**Canis lupus SNX5 (Sorting nexin 5) [A0A5F4DIW0]**

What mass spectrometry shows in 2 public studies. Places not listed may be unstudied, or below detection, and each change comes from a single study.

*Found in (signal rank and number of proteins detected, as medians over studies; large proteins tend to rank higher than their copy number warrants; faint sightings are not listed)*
- SI-6 cells (Canis lupus familiaris with Influenza A virus); rank 510 of 1300 (1 study)
- MDCK cells (Canis lupus familiaris with Influenza A virus); rank 610 of 1300 (1 study)
- endothelial colony-forming cells; rank 2200 of 7200 (1 study)